Homo sapiens Sorting nexin-12 (SNX12) [Q9UMY4] (entries 1 to 290 of 870)

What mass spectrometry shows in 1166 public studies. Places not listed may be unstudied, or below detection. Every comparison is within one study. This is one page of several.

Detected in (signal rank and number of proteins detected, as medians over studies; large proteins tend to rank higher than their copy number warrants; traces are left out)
  2-cell embryo: rank 250 of 6100 (1 study)
  germinal vesicle oocytes: rank 250 of 6000 (1 study)
  motor cortex: rank 300 of 3000 (1 study)
  iPSC-derived dopaminergic neurons: rank 780 of 8800 (1 study)
  prostate cancer organoids: rank 710 of 7100 (1 study)
  hepatic progenitor cells: rank 490 of 3400 (1 study)
  lung endothelial cells: rank 790 of 8500 (1 study)
  microglia: rank 730 of 7200 (1 study)
  BLM cells: rank 810 of 7700 (1 study)
  kidney endothelial cells: rank 860 of 8500 (1 study)
  dermal microvascular endothelial cells: rank 770 of 6700 (2 studies, 720 to 830)
  blood outgrowth endothelial cells: rank 870 of 8300 (1 study)
  NCI-H1975 cells: rank 870 of 7900 (1 study)
  brain endothelial cells: rank 900 of 8500 (1 study)
  double-positive cells: rank 750 of 5800 (1 study)
  blastocyst: rank 750 of 5800 (1 study)
  liver endothelial cells: rank 920 of 8400 (1 study)
  neurons: rank 780 of 5800 (1 study)
  middle temporal gyrus: rank 580 of 3200 (1 study)
  cardiac endothelial cells: rank 950 of 8400 (1 study)
  PANC-1 and stellate cell co-culture: rank 490 of 2200 (1 study)
  hepatocyte-like cells: rank 600 of 3300 (1 study)
  melanoma: rank 900 of 7300 (3 studies, 840 to 3200)
  sensorimotor cortex: rank 610 of 3200 (1 study)
  HMEC-1 cells: rank 620 of 3300 (1 study)
  low-grade serous ovarian carcinoma cell lines: rank 800 of 5500 (1 study)
  jejunal enteroids: rank 890 of 6700 (1 study)
  SK-MEL-147 cells: rank 980 of 8000 (1 study)
  T-ALL cells: rank 950 of 7500 (1 study)
  hippocampal graft (Homo sapiens with Mus musculus): rank 970 of 7600 (1 study)
  rectal cancer: rank 720 of 4000 (1 study)
  endothelial colony forming cells: rank 1000 of 8300 (1 study)
  CA1 region of hippocampus: rank 840 of 5300 (1 study)
  blood serum: rank 420 of 1300 (1 study)
  iPSC-derived astrocytes (Homo sapiens with JC polyomavirus): rank 1000 of 7600 (1 study)
  Merkel cell carcinoma xenograft tumor (Homo sapiens with Mus musculus): rank 1200 of 11000 (1 study)
  SiHa cells (Homo sapiens with Human papillomavirus type 16): rank 740 of 3900 (1 study)
  entorhinal cortex: rank 830 of 4800 (1 study)
  iPSC-derived midbrain dopaminergic neurons: rank 990 of 6800 (2 studies, 540 to 1400)
  MDA-MB-415 cells: rank 770 of 4000 (1 study)
  skin organoid epidermis: rank 1000 of 7100 (1 study)
  VL-17A cells: rank 960 of 6100 (1 study)
  head and neck squamous cell carcinoma tumor: rank 1200 of 9200 (1 study)
  Hs68 cells: rank 420 of 1200 (1 study)
  cardiac organoids: rank 900 of 5200 (2 studies, 760 to 1000)
  melanoma tumor: rank 650 of 2700 (1 study)
  HaCaT cells (Homo sapiens with Human alphaherpesvirus 1): rank 960 of 5800 (1 study)
  OCI cells: rank 690 of 2900 (1 study)
  oocytes: rank 560 of 1900 (1 study)
  limbal epithelial stem cells: rank 840 of 4100 (1 study)
  epidermis of skin equivalent: rank 800 of 3700 (1 study)
  aortic smooth muscle cells: rank 960 of 5300 (1 study)
  lung adenocarcinoma cells: rank 1000 of 5600 (3 studies, 740 to 2300)
  gingival fibroblasts (Homo sapiens with Human alphaherpesvirus 1): rank 980 of 5200 (1 study)
  iPSC-derived midbrain progenitor cells: rank 1100 of 6700 (1 study)
  HaCaT cells: rank 1000 of 5800 (5 studies, 970 to 2300)
  induced neurons: rank 1100 of 5900 (5 studies, 510 to 1600)
  substantia nigra: rank 960 of 4800 (3 studies, 670 to 1700)
  SK-MEL-239 cells: rank 940 of 4700 (1 study)
  neural progenitor cells: rank 1000 of 5700 (5 studies, 400 to 2500)
  BeWo b30 cells: rank 890 of 4000 (1 study)
  BEAS-2B cells: rank 1000 of 5100 (2 studies, 710 to 1300)
  OECM-1 cells: rank 1100 of 6700 (1 study)
  stem cell-derived cerebral organoids: rank 1100 of 5600 (1 study)
  aortic endothelial cells: rank 1100 of 6100 (2 studies, 800 to 1400)
  jejunal mucosa: rank 1200 of 6400 (1 study)
  coronary artery smooth muscle cells: rank 870 of 3600 (2 studies, 750 to 980)
  HCC1937 cells: rank 920 of 4100 (1 study)
  skeletal muscle myotubes: rank 860 of 3600 (1 study)
  OMM2.5 cells: rank 840 of 3400 (1 study)
  bronchial epithelial cells (Homo sapiens with Severe acute respiratory syndrome-related coronavirus): rank 1100 of 5400 (1 study)
  SNU-387 cells: rank 1200 of 6300 (2 studies, 680 to 1600)
  adrenal gland: rank 1200 of 6300 (3 studies, 1100 to 2200)
  Purkinje cells: rank 860 of 3400 (1 study)
  pancreatic neuroendocrine neoplasm: rank 1200 of 7000 (1 study)
  HUVEC: rank 1200 of 6300 (6 studies, 930 to 2900)
  LX-2 cells: rank 1300 of 7300 (2 studies, 820 to 1700)
  fibroblasts (Homo sapiens with Murine respirovirus): rank 1300 of 7300 (1 study)
  QBI-293 cells: rank 1200 of 7000 (1 study)
  pericytes (Homo sapiens with Human immunodeficiency virus 1 with Severe acute respiratory syndrome coronavirus 2): rank 1200 of 6500 (1 study)
  telencephalic organoids: rank 1200 of 5900 (1 study)
  tumor: rank 1200 of 6200 (1 study)
  JHOC-5 cells: rank 1200 of 6900 (2 studies, 1200 to 1300)
  pericytes (Homo sapiens with Severe acute respiratory syndrome coronavirus 2): rank 1200 of 6500 (1 study)
  glioblastoma tumor: rank 850 of 3100 (1 study)
  A2780 cells: rank 1200 of 6100 (4 studies, 440 to 1600)
  leukemic stem/progenitor cells: rank 1400 of 7800 (1 study)
  vertebra bone marrow: rank 1100 of 5400 (1 study)
  OE19 cells: rank 880 of 3200 (1 study)
  SK-N-BE(2)-C cells: rank 1100 of 4700 (1 study)
  NCI-H23 cells: rank 1100 of 5400 (2 studies, 920 to 1400)
  A431 cells: rank 1200 of 6200 (4 studies, 890 to 2600)
  BT-549 cells: rank 1200 of 5900 (4 studies, 290 to 1800)
  ChiPS4 cells: rank 970 of 3900 (1 study)
  choroid plexus organoids: rank 1200 of 6300 (1 study)
  OVSAHO cells: rank 1100 of 5000 (1 study)
  pheochromocytoma cells: rank 950 of 3600 (1 study)
  CHLA-266 cells: rank 830 of 2700 (1 study)
  AGS cells: rank 1100 of 5300 (3 studies, 970 to 1400)
  GAMG cells: rank 1300 of 7000 (2 studies, 1000 to 1600)
  MD55A3 cells: rank 1400 of 7700 (1 study)
  mobilized peripheral blood CD34+ cells: rank 1400 of 8300 (1 study)
  CaOV3 cells: rank 1100 of 5000 (1 study)
  Ewing sarcoma cells: rank 1400 of 7300 (1 study)
  Panc-1 cells: rank 1200 of 5600 (8 studies, middle half 1100 to 1500)
  Huh1 cells: rank 1200 of 5900 (2 studies, 880 to 1600)
  dentate gyrus: rank 1100 of 4900 (1 study)
  osteoblasts: rank 1300 of 7100 (1 study)
  umbilical vein endothelial cells: rank 1200 of 5900 (3 studies, 1100 to 1400)
  cultured adipocytes: rank 1200 of 6000 (1 study)
  medulloblastoma tumor: rank 1500 of 8300 (1 study)
  H1299 cells: rank 1400 of 7300 (3 studies, 1000 to 1700)
  iPSC-derived macrophages: rank 1100 of 4500 (4 studies, 790 to 2100)
  colon goblet cells: rank 1300 of 6800 (1 study)
  bronchial epithelial cells (Homo sapiens with Severe acute respiratory syndrome coronavirus 2): rank 1200 of 5400 (1 study)
  skin-derived mast cells: rank 1000 of 4100 (1 study)
  dermal lymphatic endothelial cells: rank 1100 of 4600 (1 study)
  IMR-90 cells: rank 1400 of 7500 (1 study)
  mesenchymal stem cells: rank 1300 of 6800 (3 studies, 1100 to 4500)
  HFFF-TERT fibroblasts (Homo sapiens with Human betaherpesvirus 5): rank 1400 of 7000 (2 studies, 1000 to 1700)
  jejunal enterocytes: rank 1300 of 6200 (1 study)
  diffuse intrinsic pontine glioma cells: rank 840 of 2600 (1 study)
  colorectal adenoma: rank 1200 of 5200 (2 studies, 1100 to 1300)
  SW620 cells: rank 1300 of 6500 (5 studies, 1000 to 1400)
  SW480 cells: rank 1300 of 6500 (9 studies, middle half 970 to 1500)
  SK-OV-3 cells: rank 1000 of 3900 (5 studies, 610 to 2600)
  A549 cells: rank 1300 of 6200 (27 studies, middle half 1100 to 2000)
  bronchial epithelial cells: rank 1000 of 3600 (2 studies, 910 to 1100)
  NT2-D1 cells: rank 1200 of 4800 (1 study)
  HUVEC-CS cells: rank 1300 of 5900 (1 study)
  EBC-1 cells: rank 1200 of 5000 (2 studies, 980 to 1400)
  glomeruli: rank 720 of 1900 (3 studies, 220 to 1100)
  VCaP cells: rank 1300 of 6300 (2 studies, 510 to 2200)
  A549-ACE2 cells (Homo sapiens with Severe acute respiratory syndrome-related coronavirus): rank 1300 of 5700 (1 study)
  platelets: rank 970 of 3300 (6 studies, 700 to 1300)
  pelvis bone marrow: rank 1300 of 5500 (1 study)
  medulloblastoma: rank 1500 of 7700 (2 studies, 1400 to 1500)
  testis: rank 760 of 2000 (1 study)
  fibroblasts: rank 1400 of 6800 (5 studies, 1000 to 2900)
  SaOS-2 cells: rank 1300 of 5400 (2 studies, 850 to 1700)
  cardiac fibroblasts: rank 970 of 3200 (2 studies, 830 to 1100)
  stratum corneum: rank 1000 of 3500 (1 study)
  A549 cells (Homo sapiens with Influenza A virus): rank 1500 of 7100 (4 studies, 1200 to 4700)
  EA.hy926 cells: rank 1600 of 7900 (2 studies, 1200 to 1900)
  HFF-1 cells (Homo sapiens with Monkeypox virus): rank 970 of 3000 (1 study)
  gastric tumor stroma: rank 690 of 1500 (1 study)
  skin tumor: rank 1400 of 6500 (1 study)
  brain organoids (Homo sapiens with Oropouche virus): rank 1300 of 5200 (1 study)
  synovial fibroblasts: rank 1100 of 4100 (2 studies, 500 to 1800)
  olfactory neuroepithelial cells: rank 960 of 2900 (1 study)
  H9 embryonic stem cells: rank 1200 of 4600 (1 study)
  pancreatic tumor: rank 1300 of 5100 (4 studies, 1100 to 1700)
  medulla oblongata: rank 960 of 2900 (1 study)
  cortical plate: rank 910 of 2600 (1 study)
  pancreatic cancer cells: rank 1500 of 7000 (2 studies, 1400 to 1600)
  HAP1 cells: rank 1500 of 7100 (11 studies, middle half 960 to 2100)
  iPSC-derived cardiomyocytes: rank 1400 of 6100 (6 studies, 1300 to 2800)
  KM12C cells: rank 1500 of 6800 (1 study)
  tear fluid: rank 1000 of 3100 (4 studies, 430 to 1500)
  monocyte-derived macrophages: rank 1400 of 5700 (7 studies, 680 to 3500)
  cancer-associated fibroblasts: rank 1500 of 6700 (2 studies, 850 to 2100)
  AC16 cells: rank 1500 of 6500 (2 studies, 1100 to 1800)
  coronary artery endothelial cells: rank 1300 of 4700 (3 studies, 620 to 1700)
  HFFF-TERT fibroblasts (Homo sapiens with human cytomegalovirus): rank 1400 of 5800 (1 study)
  liver metastasis: rank 1500 of 7000 (1 study)
  ES-2 cells: rank 1300 of 4800 (1 study)
  HFFF-TERT fibroblasts: rank 1500 of 6900 (2 studies, 1100 to 2000)
  HK-2 cells (Homo sapiens with Severe acute respiratory syndrome coronavirus 2): rank 1200 of 4300 (1 study)
  HEL cells: rank 1400 of 5500 (1 study)
  PC-3 cells: rank 1500 of 6600 (8 studies, middle half 1100 to 2200)
  hTERT RPE-1 cells: rank 1600 of 7100 (3 studies, 1400 to 3000)
  hESC-derived organoids: rank 1600 of 7200 (1 study)
  induced pluripotent stem cells: rank 1600 of 7300 (17 studies, middle half 1300 to 2100)
  fibroblasts (Homo sapiens with human cytomegalovirus): rank 1500 of 6600 (1 study)
  HFFF-TERT fibroblasts (Homo sapiens with Vaccinia virus): rank 1600 of 6900 (2 studies, 1100 to 2000)
  stem cell-derived islets: rank 1300 of 4700 (1 study)
  MFM223 and MDA-MB-231 cells: rank 1600 of 6900 (1 study)
  Hs 766T cells: rank 920 of 2400 (2 studies, 860 to 970)
  DU145 cells: rank 1500 of 6200 (2 studies, 1100 to 1900)
  frontal cortex: rank 1100 of 3700 (5 studies, 890 to 1400)
  dermal fibroblasts: rank 1400 of 5300 (8 studies, middle half 1000 to 2000)
  pericytes: rank 1500 of 6500 (1 study)
  blood platelets: rank 830 of 1900 (3 studies, 800 to 990)
  carotid atherosclerotic plaque: rank 1300 of 4400 (1 study)
  H1792 cells: rank 1000 of 2900 (1 study)
  A549-ACE2 cells (Homo sapiens with Severe acute respiratory syndrome coronavirus 2): rank 1400 of 5700 (3 studies, 1200 to 2300)
  SNU-C5 cells: rank 1700 of 8000 (1 study)
  KM12SM cells: rank 1600 of 6700 (1 study)
  SNU-C5 cells (Homo sapiens with Escherichia coli): rank 1800 of 9100 (1 study)
  SW1463 cells: rank 1800 of 8600 (1 study)
  hippocampus: rank 1200 of 4200 (3 studies, 960 to 1600)
  iPSC-derived neurons: rank 1600 of 6800 (6 studies, 530 to 3600)
  iPSC-derived myoblasts: rank 1500 of 5700 (1 study)
  ventricular zone: rank 980 of 2600 (1 study)
  transplanted colon organoids: rank 1300 of 4700 (1 study)
  RD cells (Homo sapiens with Enterovirus A71): rank 990 of 2600 (1 study)
  luminal progenitor cells: rank 1500 of 5800 (1 study)
  soleus muscle: rank 1200 of 3600 (1 study)
  temporal cortex: rank 1400 of 4800 (2 studies, 1200 to 1500)
  OPM-2 cells: rank 1800 of 8100 (1 study)
  femoral artery: rank 1200 of 3600 (1 study)
  MIA PaCa-2 cells: rank 1400 of 5200 (12 studies, middle half 1200 to 1900)
  CD34+ hematopoietic stem/progenitor cells: rank 1600 of 7000 (1 study)
  HEK293A cells: rank 1300 of 4400 (1 study)
  hematopoietic stem cells: rank 1200 of 3500 (1 study)
  myoblasts (Homo sapiens with Zika virus): rank 1100 of 3300 (1 study)
  KURAMOCHI cells: rank 1400 of 5100 (1 study)
  NCI-H292 cells: rank 1500 of 6000 (1 study)
  colon: rank 1300 of 4400 (6 studies, 940 to 2100)
  SQ20B cells: rank 1100 of 3200 (1 study)
  subcutaneous adipose tissue: rank 1200 of 3900 (3 studies, 940 to 1300)
  A549 cells (Homo sapiens with Influenza B virus): rank 1500 of 5300 (1 study)
  NIH:OVCAR-3 cells: rank 1400 of 4900 (1 study)
  anus: rank 1000 of 2600 (1 study)
  MDA-MB-436 cells: rank 810 of 1600 (1 study)
  iPSC-derived astrocytes: rank 1600 of 6800 (4 studies, 620 to 2300)
  skin fibroblasts: rank 1300 of 4100 (8 studies, middle half 1100 to 1700)
  bronchoalveolar lavage fluid: rank 1100 of 3200 (2 studies, 950 to 1300)
  K029A cells: rank 1600 of 6600 (1 study)
  MNT-1 cells: rank 1500 of 5800 (2 studies, 720 to 2300)
  cerebral organoids: rank 1500 of 5400 (9 studies, middle half 1200 to 1600)
  HEK293T cells: rank 1500 of 5400 (42 studies, middle half 1100 to 2200)
  ovarian tumor: rank 1700 of 7300 (3 studies, 1000 to 1800)
  2102Ep cells: rank 1100 of 3200 (1 study)
  embryonic stem cells: rank 1700 of 7200 (5 studies, 840 to 2300)
  iPSC-derived cardiac cells: rank 1700 of 6800 (1 study)
  prostate: rank 1400 of 4700 (2 studies, 1100 to 1700)
  kidney: rank 1200 of 3200 (7 studies, 780 to 1900)
  PNT1A cells: rank 1500 of 5300 (1 study)
  brain microvascular endothelial cells: rank 1400 of 4900 (5 studies, 1200 to 1600)
  iPSC-derived retinal pigment epithelium: rank 1800 of 7600 (1 study)
  T2 cells: rank 1400 of 4700 (1 study)
  trigeminal ganglion: rank 980 of 2300 (1 study)
  AMO-1 cells: rank 1300 of 3900 (2 studies, 1100 to 1500)
  AsPC-1 cells: rank 1300 of 4000 (3 studies, 1000 to 2600)
  WM239A cells: rank 1700 of 7200 (1 study)
  temporal lobe: rank 1300 of 3800 (1 study)
  SK-HEP-1 cells: rank 1200 of 3600 (1 study)
  THP-1 macrophages (Homo sapiens with Vaccinia virus): rank 1800 of 7200 (1 study)
  thyroid gland: rank 1300 of 4000 (3 studies, 860 to 1600)
  DAOY cells: rank 1600 of 5900 (2 studies, 1200 to 2000)
  esophagus: rank 1400 of 4600 (4 studies, 850 to 2500)
  testicular peritubular cells: rank 1100 of 2600 (2 studies, 780 to 1300)
  skull bone marrow: rank 1400 of 4300 (1 study)
  breast tumor: rank 1300 of 4100 (5 studies, 990 to 2400)
  white matter: rank 1200 of 3100 (4 studies, 640 to 1600)
  perirhinal cortex: rank 1500 of 4900 (1 study)
  Capan-2 cells: rank 1000 of 2400 (3 studies, 1000 to 1300)
  pancreatic duct-like organoids: rank 1500 of 5200 (2 studies, 1100 to 1900)
  LGG275 astrocytoma cells: rank 1500 of 5300 (1 study)
  macrophages: rank 1300 of 3900 (1 study)
  intestinal epithelial cell monolayers: rank 1600 of 5500 (1 study)
  A549 cells (Homo sapiens with Severe acute respiratory syndrome coronavirus 2): rank 1300 of 4100 (4 studies, 960 to 1400)
  cortical neurons: rank 980 of 2200 (1 study)
  dorsolateral prefrontal cortex: rank 1100 of 2800 (1 study)
  pancreatic cancer cell lines: rank 1200 of 3500 (1 study)
  skin: rank 1300 of 3600 (8 studies, middle half 1000 to 1800)
  HPAF-II cells: rank 1300 of 3800 (2 studies, 1200 to 1500)
  kidney tubular epithelial cells: rank 2000 of 9200 (1 study)
  left atrium: rank 1500 of 5300 (1 study)
  exocrine pancreas: rank 1600 of 5800 (2 studies, 1500 to 1700)
  osteosarcoma cells: rank 1800 of 7100 (1 study)
  SNU-423 cells: rank 1700 of 6600 (1 study)
  HFFF2 cells: rank 1700 of 6700 (1 study)
  foreskin fibroblasts: rank 1200 of 3000 (3 studies, 1100 to 2100)
  bone marrow stromal cells: rank 1100 of 2800 (2 studies, 640 to 1600)
  iPSC-derived microglia: rank 1500 of 4800 (4 studies, 460 to 2700)
  urinary bladder: rank 1400 of 4600 (1 study)
  SET-2 cells: rank 1600 of 5900 (1 study)
  glioblastoma cells: rank 1500 of 5000 (6 studies, 820 to 2600)
  anterior lens capsule: rank 1600 of 5500 (1 study)
  gastric tumor tissue: rank 830 of 1500 (1 study)
  MDA-MB-231 cells: rank 1500 of 4600 (34 studies, middle half 1100 to 1900)
  JeKo-1 cells: rank 1600 of 5500 (1 study)
  astrocytes: rank 1400 of 4000 (3 studies, 950 to 2300)
  neural stem cells: rank 2000 of 8400 (2 studies, 1300 to 2600)
  A431/CCKBR cells: rank 1300 of 3500 (1 study)
  cerebellum: rank 1300 of 3700 (5 studies, 900 to 2400)
  trophectoderm-like cells: rank 2000 of 8600 (1 study)
  RPMI-8226 cells: rank 1700 of 6200 (2 studies, 1700 to 1800)
  cancer cell lines: rank 1800 of 6900 (2 studies, 1200 to 2400)
  THP-1 macrophages: rank 1500 of 4800 (10 studies, middle half 1200 to 1800)
  gastric cancer cell lines: rank 1900 of 7500 (1 study)
  A549-ACE2 cells: rank 1700 of 5700 (3 studies, 1300 to 2300)
  oral squamous cell carcinoma tissue: rank 900 of 1700 (1 study)
  cholangiocytes: rank 1900 of 7500 (1 study)
  gastric tumor tissue immune cells: rank 890 of 1600 (1 study)
  kidney tubulointerstitium: rank 1800 of 6800 (1 study)
  JSQ-3 cells: rank 1300 of 3300 (1 study)
  Ramos cells: rank 1800 of 6600 (3 studies, 1700 to 2800)